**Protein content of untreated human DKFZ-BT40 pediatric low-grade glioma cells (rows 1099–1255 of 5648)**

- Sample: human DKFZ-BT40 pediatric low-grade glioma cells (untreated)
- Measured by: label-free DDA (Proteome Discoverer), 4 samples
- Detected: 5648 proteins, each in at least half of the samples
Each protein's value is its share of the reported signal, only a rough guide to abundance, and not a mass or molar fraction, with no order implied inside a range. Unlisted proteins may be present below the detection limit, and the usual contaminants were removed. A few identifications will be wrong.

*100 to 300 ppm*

| gene | name |
| --- | --- |
| ACAA2 | 3-ketoacyl-CoA thiolase, mitochondrial |
| ADAM9 | Disintegrin and metalloproteinase domain-containing protein 9 |
| AGPS | Alkyldihydroxyacetonephosphate synthase, peroxisomal |
| AKAP12 | A-kinase anchor protein 12 |
| ANP32E | Acidic leucine-rich nuclear phosphoprotein 32 family member E |
| ARL8B | ADP-ribosylation factor-like protein 8B |
| ATP1B3 | Sodium/potassium-transporting ATPase subunit beta-3 |
| ATXN2L | Ataxin-2-like protein |
| CAT | Catalase |
| CD9 | CD9 antigen |
| CNP | 2',3'-cyclic-nucleotide 3'-phosphodiesterase |
| CTPS1 | CTP synthase 1 |
| CUTA | Protein CutA |
| CYB5B | Cytochrome b5 type B |
| DARS2 | Aspartate--tRNA ligase, mitochondrial |
| DDX39A | ATP-dependent RNA helicase DDX39A |
| DNAJC13 | DnaJ homolog subfamily C member 13 |
| DRG1 | Developmentally-regulated GTP-binding protein 1 |
| EIF1 | Eukaryotic translation initiation factor 1 |
| EPHA2 | Ephrin type-A receptor 2 |
| ERBIN | Erbin |
| FHOD1 | FH1/FH2 domain-containing protein 1 |
| GNS | N-acetylglucosamine-6-sulfatase |
| GRHPR | Glyoxylate reductase/hydroxypyruvate reductase |
| GRPEL1 | GrpE protein homolog 1, mitochondrial |
| GSS | Glutathione synthetase |
| GSTK1 | Glutathione S-transferase kappa 1 |
| GSTM3 | Glutathione S-transferase Mu 3 |
| HEXB | Beta-hexosaminidase subunit beta |
| HIBADH | 3-hydroxyisobutyrate dehydrogenase, mitochondrial |
| HMGA2 | High mobility group protein HMGI-C |
| LAMTOR2 | Ragulator complex protein LAMTOR2 |
| METAP1 | Methionine aminopeptidase 1 |
| MRPL11 | Large ribosomal subunit protein uL11m |
| MTHFD2 | Bifunctional methylenetetrahydrofolate dehydrogenase/cyclohydrolase, mitochondrial |
| NFS1 | Cysteine desulfurase |
| NUP153 | Nuclear pore complex protein Nup153 |
| PFDN2 | Prefoldin subunit 2 |
| PGAM5 | Serine/threonine-protein phosphatase PGAM5, mitochondrial |
| POLR1C | DNA-directed RNA polymerases I and III subunit RPAC1 |
| PPP1R18 | Phostensin |
| PSMD7 | 26S proteasome non-ATPase regulatory subunit 7 |
| RAE1 | mRNA export factor RAE1 |
| RO60 | RNA-binding protein RO60 |
| SLC25A11 | Mitochondrial 2-oxoglutarate/malate carrier protein |
| SLFN5 | Schlafen family member 5 |
| SP100 | Nuclear autoantigen Sp-100 |
| SRPRB | Signal recognition particle receptor subunit beta |
| SSR4 | Translocon-associated protein subunit delta |
| STAG2 | Cohesin subunit SA-2 |
| TFPI2 | Tissue factor pathway inhibitor 2 |
| TOMM34 | Mitochondrial import receptor subunit TOM34 |
| UBE2I | SUMO-conjugating enzyme UBC9 |
| UGGT2 | UDP-glucose:glycoprotein glucosyltransferase 2 |
| YME1L1 | ATP-dependent zinc metalloprotease YME1L1 |

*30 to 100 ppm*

| symbol | name |
| --- | --- |
| ACSL1 | Long-chain-fatty-acid--CoA ligase 1 |
| AFDN | Afadin |
| AFG3L2 | Mitochondrial inner membrane m-AAA protease component AFG3L2 |
| AP1G1 | AP-1 complex subunit gamma-1 |
| AP3D1 | AP-3 complex subunit delta-1 |
| APLP2 | Amyloid beta precursor like protein 2 |
| ARF6 | ADP-ribosylation factor 6 |
| ARL1 | ADP-ribosylation factor-like protein 1 |
| ATP5F1D | ATP synthase F(1) complex subunit delta, mitochondrial |
| ATP5ME | ATP synthase F(0) complex subunit e, mitochondrial |
| CACNA2D1 | Voltage-dependent calcium channel subunit alpha-2/delta-1 |
| CDC73 | Parafibromin |
| CEP41 | Centrosomal protein of 41 kDa |
| CHCHD2 | Coiled-coil-helix-coiled-coil-helix domain-containing protein 2 |
| CIRBP | Cold-inducible RNA-binding protein |
| CLPP | ATP-dependent Clp protease proteolytic subunit, mitochondrial |
| CMAS | N-acylneuraminate cytidylyltransferase |
| COL7A1 | Collagen alpha-1(VII) chain |
| COMT | Catechol O-methyltransferase |
| COPS4 | COP9 signalosome complex subunit 4 |
| CRELD1 | Protein disulfide isomerase CRELD1 |
| CSNK2A1 | Casein kinase II subunit alpha |
| CYB5R3 | NADH-cytochrome b5 reductase 3 |
| DHX30 | ATP-dependent RNA helicase DHX30 |
| DYNC1LI1 | Cytoplasmic dynein 1 light intermediate chain 1 |
| EIF3K | Eukaryotic translation initiation factor 3 subunit K |
| EMC8 | ER membrane protein complex subunit 8 |
| ENSEMBL:ENSBTAP00000016046 | (Bos taurus) similar to fibulin-1 C isoform 1 |
| ERGIC1 | Endoplasmic reticulum-Golgi intermediate compartment protein 1 |
| ESD | S-formylglutathione hydrolase |
| FAF2 | FAS-associated factor 2 |
| FAU | Ubiquitin-like FUBI-ribosomal protein eS30 fusion protein |
| FIP1L1 | Pre-mRNA 3'-end-processing factor FIP1 |
| FKBP2 | Peptidyl-prolyl cis-trans isomerase FKBP2 |
| GIPC1 | PDZ domain-containing protein GIPC1 |
| GNAI3 | Guanine nucleotide-binding protein G(i) subunit alpha-3 |
| GNPDA1 | Glucosamine-6-phosphate deaminase 1 |
| GOLGB1 | Golgin subfamily B member 1 |
| GRB2 | Growth factor receptor-bound protein 2 |
| HADH | Hydroxyacyl-coenzyme A dehydrogenase, mitochondrial |
| HDGFL2 | Hepatoma-derived growth factor-related protein 2 |
| IFIT3 | Interferon-induced protein with tetratricopeptide repeats 3 |
| IMPA1 | Inositol monophosphatase 1 |
| IRF2BPL | Probable E3 ubiquitin-protein ligase IRF2BPL |
| IVD | Isovaleryl-CoA dehydrogenase, mitochondrial |
| KANK2 | KN motif and ankyrin repeat domain-containing protein 2 |
| LIMA1 | LIM domain and actin-binding protein 1 |
| LIMS1 | LIM and senescent cell antigen-like-containing domain protein 1 |
| MCTS1 | Malignant T-cell-amplified sequence 1 |
| ME2 | NAD-dependent malic enzyme, mitochondrial |
| MRPL38 | Large ribosomal subunit protein mL38 |
| NAGK | N-acetyl-D-glucosamine kinase |
| NDUFA4 | Cytochrome c oxidase subunit NDUFA4 |
| NOP16 | Nucleolar protein 16 |
| NUCB2 | Nucleobindin-2 |
| OAT | Ornithine aminotransferase, mitochondrial |
| PALM2AKAP2 | PALM2-AKAP2 fusion protein |
| PGM1 | Phosphoglucomutase-1 |
| PGRMC2 | Membrane-associated progesterone receptor component 2 |
| PLEK2 | Pleckstrin-2 |
| PPP1R14B | Protein phosphatase 1 regulatory subunit 14B |
| PRKAR1A | cAMP-dependent protein kinase type I-alpha regulatory subunit |
| PRKAR2A | cAMP-dependent protein kinase type II-alpha regulatory subunit |
| PRPF40A | Pre-mRNA-processing factor 40 homolog A |
| PYCR2 | Pyrroline-5-carboxylate reductase 2 |
| QTRT1 | Queuine tRNA-ribosyltransferase catalytic subunit 1 |
| RALB | Ras-related protein Ral-B |
| RAVER1 | Ribonucleoprotein PTB-binding 1 |
| RBM3 | RNA-binding protein 3 |
| RBM8A | RNA-binding protein 8A |
| RPRD1B | Regulation of nuclear pre-mRNA domain-containing protein 1B |
| SAE1 | SUMO-activating enzyme subunit 1 |
| SART3 | Spliceosome associated factor 3, U4/U6 recycling protein |
| SCRIB | Protein scribble homolog |
| SEC61B | Protein transport protein Sec61 subunit beta |
| SERPINE1 | Plasminogen activator inhibitor 1 |
| SH3BGRL3 | SH3 domain-binding glutamic acid-rich-like protein 3 |
| SH3GL1 | Endophilin-A2 |
| SLC16A1 | Monocarboxylate transporter 1 |
| SLC22A4 | Solute carrier family 22 member 4 |
| SLC25A22 | Mitochondrial glutamate carrier 1 |
| SMS | Spermine synthase |
| SNRPF | Small nuclear ribonucleoprotein F |
| SNX2 | Sorting nexin-2 |
| SNX3 | Sorting nexin-3 |
| SNX6 | Sorting nexin-6 |
| SRSF9 | Serine/arginine-rich splicing factor 9 |
| STAU1 | Double-stranded RNA-binding protein Staufen homolog 1 |
| TAGLN | Transgelin |
| TFG | Protein TFG |
| TIMM44 | Mitochondrial import inner membrane translocase subunit TIM44 |
| TWF2 | Twinfilin-2 |
| TXNDC12 | Thioredoxin domain-containing protein 12 |
| UBA3 | NEDD8-activating enzyme E1 catalytic subunit |
| UBE2K | Ubiquitin-conjugating enzyme E2 K |
| UBE2L3 | Ubiquitin-conjugating enzyme E2 L3 |
| UBE2M | NEDD8-conjugating enzyme Ubc12 |
| UBQLN1 | Ubiquilin-1 |
| UHRF1 | E3 ubiquitin-protein ligase UHRF1 |
| USP14 | Ubiquitin carboxyl-terminal hydrolase 14 |
| XPOT | Exportin-T |
| ZC3H15 | Zinc finger CCCH domain-containing protein 15 |